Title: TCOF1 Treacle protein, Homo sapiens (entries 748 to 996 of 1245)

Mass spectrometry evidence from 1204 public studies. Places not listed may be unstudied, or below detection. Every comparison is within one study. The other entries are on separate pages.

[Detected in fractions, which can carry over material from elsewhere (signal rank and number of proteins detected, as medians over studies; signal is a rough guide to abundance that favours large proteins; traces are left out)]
- A549 cells, early endosomes (Homo sapiens with Influenza A virus)	rank 1100 of 7400 (1 study)
- U2OS cells, chromatin	rank 760 of 3600 (2 studies, 480 to 1000)
- HNSCC cell lines, culture medium	rank 700 of 3000 (1 study)
- glioblastoma cells, mitochondria-associated membranes	rank 1100 of 7500 (1 study)
- HCT116 cells, cytoplasm	rank 740 of 3200 (1 study)
- BV-173 cells, cell surface	rank 660 of 2500 (1 study)
- LS1034 cells, culture medium	rank 1000 of 5700 (1 study)
- RS4;11 cells, cell surface	rank 700 of 2600 (1 study)
- SEM cells, cell surface	rank 670 of 2400 (1 study)
- pancreatic cancer cell lines, cell surface	rank 820 of 3600 (1 study)
- iPSC-derived astrocytes, culture medium	rank 780 of 3100 (1 study)
- EBV B lymphoblastoid cells, cell surface	rank 740 of 2700 (1 study)
- A549 cells, culture medium	rank 760 of 2900 (2 studies, 290 to 1200)
- retina, lysis buffer extract	rank 950 of 4400 (1 study)
- BLaER1 cells, chromatin	rank 1000 of 4800 (1 study)
- angular gyrus, sarkosyl-insoluble fraction	rank 1000 of 4000 (1 study)
- iPSC-derived cardiac fibroblast matrix, decellularized extracellular matrix	rank 1300 of 5700 (1 study)
- kidney organoids, cellular fraction	rank 1200 of 4100 (1 study)
- fibroblasts, organelles	rank 1500 of 6700 (1 study)
- HEK293F cells, cytoplasm	rank 1400 of 5700 (1 study)
- foreskin fibroblasts, cytoplasm	rank 1500 of 5900 (1 study)
- fibroblasts, organelles (Homo sapiens with Murine respirovirus)	rank 1700 of 6700 (1 study)
- A549 cells, late endosomes (Homo sapiens with Influenza A virus)	rank 1800 of 7200 (1 study)
- fibroblasts, cytosol	rank 1700 of 6100 (1 study)
- engineered vascular tissue, soluble extract	rank 2000 of 8100 (1 study)
- engineered vascular tissue, ECM-enriched extract (guanidine)	rank 2100 of 7800 (1 study)

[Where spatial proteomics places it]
- nucleus	NCI-H1975 cells, NCI-H2009 cells, NCI-H727 cells, U2OS cells, SGBS preadipocytes, CFBE41o- cells
- nucleosol	HCC827 cells, MCF7 cells, NCI-H322 cells

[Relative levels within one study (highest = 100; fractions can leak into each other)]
- SK-BR-3 cells 100, HCC1954 cells 90, HCC1569 cells 84, HCC1937 cells 82, down to HCC70 cells 58
- SUM149PT cells 100, CAL-51 cells 86, MDA-MB-157 cells 86, T47D cells 76, down to HCC1419 cells 44
- HCC2157 cells 100, HCC1599 cells 50, BT-549 cells 33, HCC1937 cells 31, down to MDA-MB-453 cells 21
- SQ20B cells 100, JSQ-3 cells 72, SCC61 cells 17
- embryoid bodies 100, induced pluripotent stem cells 92, foreskin fibroblasts 49
- embryonic stem cells 100, embryoid bodies 95, foreskin fibroblasts 58
- embryoid bodies 100, embryonic stem cells 95, foreskin fibroblasts 51
- PLB-985 cells 100, RS4;11 cells 100, SIG-M5 cells 95, UT-7 cells 76, down to SET-2 cells 24
- A375 cells 100, SH-4 cells 55, RPMI-7951 cells 55, G-361 cells 53, down to SK-MEL-3 cells 49
- SU.86.86 cells 100, KYSE-270 cells 80, TT cells 57, COR-L24 cells 40
- 2102Ep cells 100, embryonic stem cells 38, foreskin fibroblasts 6
- induced pluripotent stem cells 100, iPSC-derived endothelial cells 42, HUVEC 34
- stromal vascular fraction 100, white adipose tissue 54, adipocytes 38
- HEK293T cells 100, HCT116 cells 90, U2OS cells 76, RPE1 cells 48
- PH5CH hepatocytes 100, HLE cells 96, SNU-182 cells 90, HuH-6 cells 69, down to PLC/PRF/5 cells 36
- SK-MEL-2 cells 100, A431 cells 74, K562 cells 63, SK-MEL-147 cells 58, down to LPS141 cells 33
- PH5CM-LTb1 cells 100, PH5CH-LTm cells 90, PH5CH cells 66, HLE cells 63, down to PLC/PRF/5 cells 24
- NCI-H23 cells culture medium 100, NCI-H1975 cells culture medium 41, NCI-H1437 cells culture medium 31
- GIN8 cells 100, GIN31 cells 48, GIN28 cells 38, astrocytes 13
- PANC-1 and stellate cell co-culture 100, PANC-1 cells 78, pancreatic stellate cells 20
- IGROV1 cells 100, A2780 cells 96, JHOC-5 cells 86, OVSAHO cells 80, down to SK-OV-3 cells 43
- K562 cells 100, NOMO-1 cells 64, MOLM-16 cells 45
- MCF10A cells 100, BT-549 cells 76, MDA-MB-231 cells 46
- fractions of HEK293T cells: whole 100, microsomes 52, REEP5-positive ER membrane vesicles 32

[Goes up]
- human A673 Ewing sarcoma cells; 3D culture vs 2D adherent culture, control shGFP cells: 1.5-fold (n=3)
- human Calu-3 lung adenocarcinoma cells; ancestral SARS-CoV-2 (7 days) vs UV-inactivated ancestral virus: 1.3-fold (n=3)
- formalin-fixed paraffin-embedded tissue from colorectal cancer patients; primary colorectal cancer tumour vs normal colon tissue: 2.7-fold (n=16)
- colon tissue from colorectal cancer patients; colorectal cancer tumor vs adjacent normal tissue: 4-fold (n=45)
- colorectal adenocarcinoma tissue of colorectal cancer patients vs colonic mucosa of colorectal cancer patients; colorectal adenocarcinoma vs matched benign colonic mucosa: 1.5-fold (n=15)
- human HEK293 wild-type cells; hypoxia (1% O2, 1 week) vs normoxia (21% O2): 1.9-fold (n=3)
- human HEK293T cells; cPDS vs untreated: 1.5-fold (n=5)
- human HT-29 colorectal adenocarcinoma cells; 25 µM mitragynine (24 h) vs DMSO vehicle: 1.6-fold (n=5)
- human HT-29 colorectal adenocarcinoma cells; 50 µM mitragynine (24 h) vs DMSO vehicle: 2.4-fold (n=5)
- human induced pluripotent stem cells 201B7 vs human dermal fibroblasts HDF1388 in culture; iPSC 201B7 vs parental dermal fibroblasts: 4.4-fold (n=3)
- human K029A melanoma cells; chronic BRAF-inhibitor resistant vs parental, both DMSO-treated: 1.3-fold (n=3)
- lysosomes isolated by Lyso-IP from human K562 CRISPRi cells (total lysosomal extract); ATP6V1E1 knockdown vs non-targeting control: 1.6-fold (n=3)
- liver tissue from patients with hepatocellular carcinoma; hepatocellular carcinoma tumor vs adjacent non-tumor tissue: 3.6-fold (n=124)
- human PANC-1 pancreatic carcinoma cells; vvDD-IL2 vaccinia virus infection vs mock: 1.3-fold (n=4)
- human PaTu-8902 pancreatic cancer cells; 500 nM brequinar (7 days) vs DMSO: 1.3-fold (n=3)
- human PaTu-8902 pancreatic cancer cells; 5 uM brequinar (7 days) vs DMSO: 1.5-fold (n=3)
- human SW620 colorectal cancer cells; oxaliplatin vs untreated, both with OGT knockdown: 2.4-fold (n=3)
- culture supernatant of human THP-1 cells; TNF plus cycloheximide (24 h) vs before treatment: quantified only in 24 h (n=4)

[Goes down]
- human 22Rv1 prostate cancer cells; PeS-9 (4 µM, 48 h) vs DMSO vehicle: 1.6-fold (n=3)
- human 22Rv1 prostate cancer cells vs human RWPE-1 benign prostate epithelial cells; 22Rv1 prostate cancer cells vs benign RWPE-1 cells, both in MEM: 1.9-fold (n=3)
- human A375 melanoma cells; A922500 (DGAT1 inhibitor, 72 h) vs untreated: 1.5-fold (n=3)
- human A549 lung carcinoma cells (lysate); actinomycin D + nutlin-3a vs untreated: 1.7-fold (n=3)
- human ASC/TERT1 adipose-derived mesenchymal stem cells carrying an empty vector; osteogenic induction for 14 days vs growth medium (day 0), mock control cells: 2.2-fold (n=3)
- human ASC/TERT1 adipose-derived mesenchymal stem cells carrying a control shRNA vector; osteogenic induction for 14 days vs growth medium (day 0), control shRNA cells: 1.5-fold (n=3)
- primary B cells isolated from human peripheral blood and cultured; EBV infection (4 days) vs uninfected: 1.4-fold (n=3)
- primary B cells isolated from human peripheral blood and cultured; EBV infection (7 days) vs uninfected: 1.5-fold (n=3)
- primary B cells isolated from human peripheral blood and cultured; EBV infection (14 days) vs uninfected: 1.7-fold (n=3)
- primary B cells isolated from human peripheral blood and cultured; EBV infection (28 days) vs uninfected: 1.9-fold (n=3)
- primary human brain microvascular endothelial cells; paraquat (100 µM, 24 h) vs untreated: 2.6-fold (n=3)
- human cerebral organoids derived from stem cells; day 43 vs day 0 of differentiation: 1.4-fold (n=4)
- human cerebral organoids derived from stem cells; day 70 vs day 0 of differentiation: 1.7-fold (n=4)
- human cerebral organoids derived from stem cells; day 120 vs day 0 of differentiation: 1.7-fold (n=4)
- 10-week cortical organoids differentiated from human induced pluripotent stem cells vs human induced pluripotent stem cells (UCLiOO017-A-1 line); cortical organoids (IDMA medium) vs undifferentiated iPSCs: 5.3-fold (n=3)
- 10-week cortical organoids differentiated from human induced pluripotent stem cells vs human induced pluripotent stem cells (UCLiOO017-A-1 line); cortical organoids (BrainPhys medium) vs undifferentiated iPSCs: 36-fold (n=3)
- normal human dermal fibroblasts cultured in vitro; conversion into adipocyte-like cells vs non-converted fibroblasts: 2.2-fold (n=6)
- human neocortex-derived neuroepithelial stem cell cultures; 120 days of differentiation vs undifferentiated stem cells: 1.7-fold (n=2)
- human GSC456 glioblastoma stem cells; YRDC knockdown vs control knockdown, both in high threonine medium: 1.5-fold (n=4)
- human HCC827 lung adenocarcinoma cells; gefitinib-resistant HCC827/GR vs parental HCC827: 1.9-fold (n=3)
- human HEK293T cells; MG132 vs DMSO in complete medium: 1.5-fold (n=4)
- human HEK293T cells; MG132 vs DMSO in cysteine-free medium: 1.6-fold (n=4)
- hepatic progenitor cells (day 9 of differentiation) derived from human embryonic stem cells; HNF4A SUMO consensus motif mutant (K365R, D367A) vs wild type, at day 9: 1.5-fold (n=4)
- human embryonic stem cell-derived skeletal muscle myotubes (GENEA016 line) differentiated in culture; testosterone, follistatin and myokine cocktail combined vs untreated: 1.5-fold (n=3)
- human Huh7 hepatoma cells; SARS-CoV infection (24 h) vs mock: 1.3-fold (n=3)
- NP-40-soluble fraction of human IMR90 lung fibroblasts; replicative senescent vs proliferative, both ATP-supplemented: 1.8-fold (n=4)
- H9 human embryonic stem cells differentiating into induced neurons by NGN2 induction; day 1 vs day 0 of neuronal differentiation: 2.5-fold (n=2)
- H9 human embryonic stem cells differentiating into induced neurons by NGN2 induction; day 2 vs day 0 of neuronal differentiation: 2.5-fold (n=2)
- H9 human embryonic stem cells differentiating into induced neurons by NGN2 induction; day 4 vs day 0 of neuronal differentiation: 1.9-fold (n=2)
- H9 human embryonic stem cells differentiating into induced neurons by NGN2 induction; day 6 vs day 0 of neuronal differentiation: 2.6-fold (n=2); this study has 3 more such comparisons
- human iPSC-derived NGN2-induced glial-free excitatory neurons (igNeurons) differentiated from iPSCs; 9 days of differentiation vs undifferentiated iPSCs: 5.6-fold (n=3)
- human iPSC-derived NGN2-induced glial-free excitatory neurons (igNeurons) differentiated from iPSCs; day 40 neurons vs undifferentiated iPSCs: 9.6-fold (n=3)
- human iPSC-derived cells carrying doxycycline-inducible NGN2, cultured feeder-free; day 7 of neuronal induction vs undifferentiated iPSCs: 2.5-fold (n=3)
- human iPSC-derived cells carrying doxycycline-inducible NGN2, cultured feeder-free; day 14 of neuronal induction vs undifferentiated iPSCs: 3.5-fold (n=3)
- human iPSC-derived cardiomyocytes; day 60 vs day 5 of maturation, wild type: 3.1-fold (n=3)
- human iPSC-derived cardiomyocytes; day 60 vs day 5 of maturation, cTnC D65A mutant: 2.6-fold (n=3)
- human iPSC-derived endothelial cells vs human induced pluripotent stem cells; iPSC-derived endothelial cells (day 21) vs undifferentiated iPSCs: 2.3-fold (n=3)
- human induced pluripotent stem cells differentiated into keratinocytes in culture; day 17 of differentiation vs day 0: 1.5-fold (n=5)
- human iPSC-derived (KOLF2.1J) neurons differentiated for 21 days; HSV-1 (MOI 1, 5 days) vs mock infection: 1.8-fold (n=3)
- human Ff-I01 iPSCs differentiated into hepatocyte-like cells in 2D culture; day 9 of differentiation vs day 0 iPSCs: 1.3-fold (n=3)
- human Ff-I01 iPSCs differentiated into hepatocyte-like cells in 2D culture; day 11 of differentiation vs day 0 iPSCs: 1.4-fold (n=3)
- human Ff-I01 iPSCs differentiated into hepatocyte-like cells in 2D culture; day 17 of differentiation vs day 0 iPSCs: 1.4-fold (n=2)
- human Ff-I01 iPSCs differentiated into hepatocyte-like cells in 2D culture; day 21 of differentiation vs day 0 iPSCs: 2.3-fold (n=3)
- formalin-fixed paraffin-embedded liver tissue from patients with hepatocellular carcinoma; lymphocyte-rich hepatocellular carcinoma vs adjacent normal tissue: 1.8-fold (n=13)
- human LNCaP prostate cancer cells vs human RWPE-1 benign prostate epithelial cells; LNCaP prostate cancer cells vs benign RWPE-1 cells, both in MEM: 2.1-fold (n=3)
- human LNCaP cells grown in charcoal-stripped serum medium; 10 nM R1881 vs ethanol vehicle: 2-fold (n=3)
- human LUHMES cells differentiated towards neurons in culture; day 15 of differentiation vs day 0, wild type: 1.8-fold (n=3)
- human MCF10A cells; TGF-β1 (10 days) vs untreated: 1.5-fold (n=2)
- human MCF7 breast cancer cells; long-term estrogen-deprived (LTED) vs parental, both serum-starved and unstimulated: 1.5-fold (n=3)
- human MCF7 breast cancer cells; long-term estrogen-deprived (LTED) cells in their own estrogen-free medium vs parental cells in normal medium: 1.6-fold (n=3)
- human MCF7 breast cancer cells; long-term estrogen deprivation vs parental regular medium: 2-fold (n=3)
- human MDA-MB-231 breast cancer cells; palbociclib (7 days) vs DMSO, in serum-containing medium: 1.7-fold (n=2)
- human MDA-MB-231 breast cancer cells; palbociclib (7 days) vs DMSO, serum-free medium for the last 24 h: 1.3-fold (n=3)
- human MDA-MB-231 breast cancer cells vs human MCF-10A breast epithelial cells; MDA-MB-231 triple-negative breast cancer cells vs non-tumorigenic MCF-10A cells: 2.1-fold (n=9)
- 3D neural stem cell spheroids derived from human SBAD2 iPSCs by neural induction vs human SBAD2 induced pluripotent stem cells; day 21 neural stem cells vs day 0 iPSCs: 2.2-fold (n=5)
- human PANC-1 pancreatic cancer cells; RMC-7977 (168 h) vs DMSO: 1.6-fold (n=3)
- human PC3 prostate cancer cells vs human RWPE-1 benign prostate epithelial cells; PC3 prostate cancer cells vs benign RWPE-1 cells, both in MEM: 2.6-fold (n=3)
- human ReNcell neural stem cells differentiated into neurons; day 8 vs day 0 of neuronal induction, 2D culture: 1.4-fold (n=2)
- human ReNcell neural stem cells differentiated into neurons; day 18 vs day 0 of neuronal induction, 2D culture: 2-fold (n=2)
- human ReNcell neural stem cells differentiated into neurons; day 8 vs day 0 of neuronal induction, 3D culture: 1.7-fold (n=2)
- human ReNcell neural stem cells differentiated into neurons; day 18 vs day 0 of neuronal induction, 3D culture: 2.7-fold (n=2)
- human RPE1 cells arrested in G1 with palbociclib; palbociclib alone (enlarged) vs palbociclib plus Torin1 for 6 days: 1.9-fold (n=3)
- human SH-SY5Y neuroblastoma cells; retinoic acid in 10% FBS for 6 days vs undifferentiated: 1.9-fold (n=3)
- human SH-SY5Y neuroblastoma cells; retinoic acid in 3% FBS for 6 days vs undifferentiated: 1.5-fold (n=3)
- full-thickness skin biopsies from leg wounds of healthy older adults; 2 days after wounding vs 1 day after wounding: 1.3-fold (n=14)
- full-thickness skin biopsies from leg wounds of healthy older adults; 7 days after wounding vs 1 day after wounding: 1.5-fold (n=14)
- human SKOV3 ovarian cancer cells; PIK3R2 siRNA vs nonspecific siRNA: 1.7-fold (n=3)
- human THP-1 cells; Semliki Forest virus infection vs mock: 1.6-fold (n=4)
- human WI-38 fibroblast cells; aging vs control: 1.3-fold

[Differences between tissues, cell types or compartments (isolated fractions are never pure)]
- Homo sapiens; embryonal carcinoma cells vs foreskin fibroblasts: 17-fold higher (n=3)
- Homo sapiens A549 cells; late vs early endosomes, infected without amphotericin B: 1.9-fold lower (n=3)
- Homo sapiens; primary adipocytes vs stromal vascular fraction: 2.4-fold lower (n=7)
- archival FFPE triple-negative breast cancer tissue, laser-microdissected cellular neighborhoods; immune-enriched vs tumor-enriched cellular neighborhood: 1.8-fold lower (n=4)
- Homo sapiens; cancer-associated fibroblasts vs cancer cell lines: 2.2-fold lower (n=3)
- Homo sapiens CD4+ T cells; nucleus vs cytosol, resting cells: 18-fold higher (n=3)
- Homo sapiens cultured cells; nucleus vs cytoplasm in mock-infected cells: 8.2-fold higher (n=4)
- Homo sapiens; cultured fibroblasts vs cultured keratinocytes: 2.7-fold lower (n=5)
- Homo sapiens; embryonic stem cells vs foreskin fibroblasts: 6.3-fold higher (n=3)
- laser-capture microdissected formalin-fixed lung tissue from humans; fibroblastic foci vs IPF alveoli: 3.7-fold lower (n=12)
- Homo sapiens; fibroblasts vs iPSCs: 1.9-fold lower (n=3)
- Homo sapiens; foreskin fibroblasts vs H9 embryonic stem cells: 1.7-fold lower (n=3)
- Homo sapiens; foreskin fibroblasts vs HS980 embryonic stem cells: 1.9-fold lower (n=3)
- Homo sapiens foreskin fibroblasts; nuclear vs cytoplasmic fraction, mock-infected: 7-fold higher (n=3)
- Homo sapiens HEK293F cells; nuclear fraction vs cytoplasmic fraction: 6.9-fold higher (n=4)
- human HEK293T cells expressing cleavable epitope-tagged REEP5; microsomes vs cell lysate: 1.9-fold lower (n=3)
- human HEK293T cells expressing cleavable epitope-tagged SEC61b; microsomes vs cell lysate: 1.4-fold lower (n=3)
- Homo sapiens; HepG2 cells vs PH5CH hepatocytes: 1.7-fold lower (n=3)
- Homo sapiens; Huh-7 Lunet hepatoma cells vs HEK293 cells: 1.7-fold lower (n=4)
- Homo sapiens; HUVECs vs iPSCs: 2.9-fold lower (n=3)
- Homo sapiens iPSC-derived cortical neurons; neurites vs somata, wild-type ZNF804A: 3.5-fold lower (n=5)
- Homo sapiens; liver sinusoidal endothelial cells vs hepatocytes: 3-fold higher (n=3)
- Homo sapiens; MCF-7 vs HEK293 cells: 2.2-fold lower (n=3)
- extracellular vesicles from human MDA-MB-231 breast cancer cells; MoVes vs small EVs: 6.9-fold lower (n=3)
- Homo sapiens; monocytes vs CD8+ T cells: 4.8-fold lower (n=4)
- human neural stem cells; nucleus vs cytosol: 1.7-fold higher (n=4)
- Homo sapiens; RKO cells vs iPSCs: 1.3-fold higher (n=3)
- Homo sapiens; SCC-25 cells vs HSC-6 cells: 1.6-fold lower (n=3)
- Homo sapiens; skull vs pelvis: 1.6-fold lower (n=15)
- Homo sapiens; whole adipose tissue vs stromal vascular fraction: 1.7-fold lower (n=7)

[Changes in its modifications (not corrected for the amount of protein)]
- K1064 acetylation (Q13428): human HAP1 cells; MS-275 (3 µM, 24 h) vs untreated: 1.5-fold higher (n=3)
- K1064 acetylation (Q13428): human HAP1 cells; HDAC3 knockout with catalytically inactive HDAC3 vs wild type: 1.5-fold higher (n=3)
- K1078 acetylation (Q13428): human HAP1 cells; MS-275 (3 µM, 24 h) vs untreated: 1.3-fold lower (n=3)
- K155 acetylation (Q13428): human HAP1 cells; MS-275 (3 µM, 24 h) vs untreated: 1.3-fold lower (n=3)
- K244 acetylation (Q13428): human HAP1 cells; HDAC3 knockout with catalytically inactive HDAC3 vs wild type: 1.4-fold higher (n=3)
- K261 acetylation (Q13428): human HAP1 cells; MS-275 (3 µM, 24 h) vs untreated: 1.8-fold higher (n=3)
- K261 acetylation (Q13428): human HAP1 cells; HDAC3 knockout with catalytically inactive HDAC3 vs wild type: 2-fold higher (n=3)
- K296 acetylation (Q13428): human HAP1 cells; HDAC3 knockout with catalytically inactive HDAC3 vs wild type: 1.5-fold higher (n=3)
- K393 acetylation (Q13428): human HAP1 cells; HDAC3 knockout with catalytically inactive HDAC3 vs wild type: 1.4-fold higher (n=3)
- K400 acetylation (Q13428): human HAP1 cells; MS-275 (3 µM, 24 h) vs untreated: 1.4-fold higher (n=3)
- K400 acetylation (Q13428): human HAP1 cells; HDAC3 knockout with catalytically inactive HDAC3 vs wild type: 1.6-fold higher (n=3)
- K528 acetylation (Q13428): human HAP1 cells; HDAC3 knockout with catalytically inactive HDAC3 vs wild type: 1.3-fold higher (n=3)
- K586 acetylation (Q13428): human HAP1 cells; MS-275 (3 µM, 24 h) vs untreated: 1.4-fold higher (n=3)
- K655 acetylation (Q13428): human HAP1 cells; HDAC3 knockout with catalytically inactive HDAC3 vs wild type: 1.6-fold higher (n=3)
- K74 acetylation (Q13428): human HAP1 cells; HDAC3 knockout with catalytically inactive HDAC3 vs wild type: 1.4-fold higher (n=3)
- K746 acetylation (Q13428): human HAP1 cells; HDAC3 knockout with catalytically inactive HDAC3 vs wild type: 1.4-fold higher (n=3)
- K755 acetylation (Q13428): human JJN3 multiple myeloma cells; KANSL2 knockout vs wild type: 1.4-fold higher (n=4)
- K918 acetylation (Q13428): human HAP1 cells; HDAC3 knockout with catalytically inactive HDAC3 vs wild type: 1.5-fold higher (n=3)
- S1036 phosphorylation (Q13428): human BL-2 Burkitt lymphoma cells; 30 min anti-IgM stimulation vs unstimulated, both with DMSO solvent: 1.6-fold higher (n=2)
- S1042 phosphorylation (Q13428): human PANC-1 pancreatic carcinoma cells; vvDD-IL2 vaccinia virus infection vs mock: 1.3-fold higher (n=4)
- S1050 phosphorylation (Q13428): human BL-2 Burkitt lymphoma cells; 30 min anti-IgM stimulation vs unstimulated, both with DMSO solvent: 1.4-fold lower (n=2)
- S107 phosphorylation (Q13428): human BL-2 Burkitt lymphoma cells; 30 min anti-IgM stimulation vs unstimulated, both with DMSO solvent: 1.5-fold higher (n=2)
- S107 phosphorylation (Q13428): human DLD-1 cells; 10% serum (10 min) vs untreated: 71-fold higher (n=4)
- S107 phosphorylation (Q13428): human ML-1 cells; 10% serum (10 min) vs untreated: 2.7-fold higher (n=4)
- S107 phosphorylation (Q13428): human PANC-1 pancreatic carcinoma cells; vvDD-IL2 vaccinia virus infection vs mock: 1.7-fold higher (n=4)
- S107 phosphorylation (Q13428): human retinal pigment epithelial cells; okadaic acid vs untreated: 2.8-fold higher (n=3)
- S107 phosphorylation (Q13428): human skin-derived mast cells cultured from skin; SCF (30 min) vs untreated: quantified only in SCF 30 min (n=3)
- S107 phosphorylation (Q13428): human skin-derived mast cells cultured from foreskin tissue; SCF (30 min) vs untreated: quantified only in SCF 30 min (n=3)
- S1111 phosphorylation (Q13428): human 5637 bladder cancer cells; hypoxia and glucose deprivation vs normoxia and glucose-replete: 1.6-fold lower (n=3)
- S1111 phosphorylation (Q13428): human MCF-7 breast cancer cells; FGF4 (1 h) vs untreated: 1.8-fold higher (n=3)
- S1111 phosphorylation (Q13428): human MIA PaCa-2 pancreatic cancer cells; MRTX1257 (24 h) vs DMSO: 1.3-fold lower (n=4)
- S1111 phosphorylation (Q13428): human ML-1 cells; 10% serum (10 min) vs untreated: 1.7-fold lower (n=4)
- S1111 phosphorylation (Q13428): human pluripotent stem cells differentiating into cerebral organoids; 8 days vs 0 min of differentiation: 1.6-fold lower (n=4)
- S1111 phosphorylation (Q13428): human SW837 colorectal cancer cells; MRTX1257 (72 h) vs DMSO: 1.4-fold lower (n=4)
- S1111 phosphorylation (Q13428): orthotopic xenograft tumours of human HPAF-II pancreatic cancer cells in NSG mice; ETC-159 (56 h) vs vehicle: 2.6-fold lower (n=5)
- S1190 and/or S1191 phosphorylation (Q13428): human OVCAR5 ovarian cancer cells; cisplatin for 24 h vs untreated, V5 control cells: 4.1-fold higher (n=4)
- S1227 phosphorylation (Q13428): human A549-ACE2 cells; SARS-CoV-2 infection (24 h) vs mock: 2.4-fold lower (n=3)
- S1227 phosphorylation (Q13428): human ML-1 cells; 10% serum (10 min) vs untreated: 2.9-fold lower (n=4)
- S1227 phosphorylation (Q13428): human SW-480 colorectal adenocarcinoma cells; LB-100 (4 µM, 12 h) vs untreated: 1.7-fold lower (n=4)
- S1228 phosphorylation (Q13428): human A549-ACE2 cells; SARS-CoV-2 infection (24 h) vs mock: 1.7-fold lower (n=3)
- S1228 phosphorylation (Q13428): human foreskin fibroblast HFF-1 cells; monkeypox virus infection (24 h) vs mock: 4.1-fold lower (n=5)
- S1228 phosphorylation (Q13428): human Jurkat T cells; activation for 6 h vs unstimulated: 2.4-fold lower (n=3)
- S1228 phosphorylation (Q13428): human OE19 oesophageal adenocarcinoma cells; lapatinib (24 h) vs DMSO: 1.8-fold higher (n=3)
- S1228 phosphorylation (Q13428): human retinal pigment epithelial cells; okadaic acid vs untreated: 1.6-fold lower (n=3)
- S1228 phosphorylation (Q13428): human RPE1 epithelial cells; DYRK1B-SFB overexpression (doxycycline, 36 h) vs DYRK1B control line: 1.4-fold lower (n=2)
- S1228 phosphorylation (Q13428): human RPE-1 retinal pigment epithelial cells; DYRK1A(WT)-SFB overexpression vs parental: 1.9-fold lower (n=4)
- S1228 phosphorylation (Q13428): human RPE-1 retinal pigment epithelial cells; kinase-dead DYRK1A(K188R)-SFB vs wild-type DYRK1A-SFB overexpression: 2.3-fold higher (n=4)
- S1228 phosphorylation (Q13428): differentiated human SGBS adipocytes at day 12 vs human SGBS preadipocytes; differentiated adipocytes (solvent) vs preadipocytes: 2.3-fold lower (n=4)
- S1228 phosphorylation (Q13428): human pluripotent stem cells differentiating into cerebral organoids; 8 days vs 0 min of differentiation: 1.3-fold lower (n=4)
- S1230 phosphorylation (Q13428): human 59M ovarian cancer cells; CT45 siRNA vs control siRNA, carboplatin: 4.1-fold higher (n=4)
- S1230 phosphorylation (Q13428): human OVCAR5 ovarian cancer cells; cisplatin for 24 h vs untreated, V5-CT45 cells: 1.8-fold higher (n=4)
- S1257 phosphorylation (Q13428): human 5637 bladder cancer cells; hypoxia and glucose deprivation vs normoxia and glucose-replete: 2.8-fold lower (n=3)
- S1257 phosphorylation (Q13428): human A549 cells; HBSS starvation (1 h) vs fed DMEM: 1.5-fold lower (n=6)
- S1257 phosphorylation (Q13428): human Jurkat T cells; activation for 6 h vs unstimulated: 2.7-fold higher (n=3)
- S1257 phosphorylation (Q13428): human OVCAR5 ovarian cancer cells; cisplatin for 24 h vs untreated, V5 control cells: 1.8-fold lower (n=4)
- S1257 phosphorylation (Q13428): human OVCAR5 ovarian cancer cells; cisplatin for 24 h vs untreated, V5-CT45 cells: 1.8-fold lower (n=4)
- S1257 phosphorylation (Q13428): human PANC-1 pancreatic carcinoma cells; vvDD-IL2 vaccinia virus infection vs mock: 1.5-fold lower (n=4)
- S1257 phosphorylation (Q13428): human retinal pigment epithelial cells; USP7 inhibitor (2 h) vs untreated: 1.4-fold lower (n=3)
- S1257 phosphorylation (Q13428): human retinal pigment epithelial cells; USP7 inhibitor (4 h) vs untreated: 1.4-fold lower (n=2)
- S1257 phosphorylation (Q13428): human retinal pigment epithelial cells; okadaic acid vs untreated: 1.8-fold lower (n=3)
- S1257 phosphorylation (Q13428): human RPE-1 retinal pigment epithelial cells; kinase-dead DYRK1A(K188R)-SFB vs wild-type DYRK1A-SFB overexpression: 1.4-fold higher (n=4)
- S1257 phosphorylation (Q13428): differentiated human SGBS adipocytes at day 12; 2 µM rosiglitazone vs solvent control: 2-fold higher (n=4)
- S1257 phosphorylation (Q13428): human pluripotent stem cells differentiating into cerebral organoids; 4 days vs 0 min of differentiation: 1.7-fold lower (n=4)
- S1257 phosphorylation (Q13428): human pluripotent stem cells differentiating into cerebral organoids; 8 days vs 0 min of differentiation: 1.9-fold lower (n=4)
- S1257 phosphorylation (Q13428): human SW-480 colorectal adenocarcinoma cells; LB-100 (4 µM, 12 h) vs untreated: 1.7-fold lower (n=4)
- S1350 phosphorylation (Q13428): human 59M ovarian cancer cells; CT45 siRNA vs control siRNA, carboplatin: 2-fold lower (n=4)
- S1350 phosphorylation (Q13428): human PANC-1 pancreatic carcinoma cells; vvDD-IL2 vaccinia virus infection vs mock: 1.3-fold lower (n=4)
- S1350 phosphorylation (Q13428): differentiated human SGBS adipocytes at day 12; 2 µM rosiglitazone vs solvent control: 2-fold higher (n=4)
- S1350 phosphorylation (Q13428): differentiated human SGBS adipocytes at day 12 vs human SGBS preadipocytes; differentiated adipocytes (solvent) vs preadipocytes: 2.7-fold lower (n=4)
- S1350 phosphorylation (Q13428): human skin-derived mast cells cultured from skin; SCF (30 min) vs untreated: 1.8-fold higher (n=3)
- S1350 phosphorylation (Q13428): human skin-derived mast cells cultured from foreskin tissue; SCF (30 min) vs untreated: 1.8-fold higher (n=3)
- S1350 phosphorylation (Q13428): human pluripotent stem cells differentiating into cerebral organoids; 4 days vs 0 min of differentiation: 1.7-fold lower (n=4)
- S1350 phosphorylation (Q13428): human pluripotent stem cells differentiating into cerebral organoids; 8 days vs 0 min of differentiation: 1.9-fold lower (n=4)
- S1350 phosphorylation (Q13428): CMAS knockout THP-1 macrophages stimulated with LPS; lipid-tethered Siglec-9 glycopolypeptide vs vehicle, both with LPS for 5 min: 1.3-fold higher (n=3)
- S1350 phosphorylation (Q13428): human U2OS cells; thapsigargin with PERK inhibitor (2 h) vs thapsigargin alone (1 h): 2-fold higher (n=4)
- S1376 phosphorylation (Q13428): human A549-ACE2 cells; SARS-CoV-2 infection (24 h) vs mock: 1.6-fold lower (n=3)
- S1376 phosphorylation (Q13428): human retinal pigment epithelial cells; USP7 inhibitor (2 h) vs untreated: 1.3-fold lower (n=3)
- S1376 phosphorylation (Q13428): human retinal pigment epithelial cells; USP7 inhibitor (4 h) vs untreated: 1.5-fold lower (n=2)
- S1376 phosphorylation (Q13428): human retinal pigment epithelial cells; okadaic acid vs untreated: 1.4-fold lower (n=3)
- S1376 phosphorylation (Q13428): human pluripotent stem cells differentiating into cerebral organoids; 8 days vs 0 min of differentiation: 1.6-fold lower (n=4)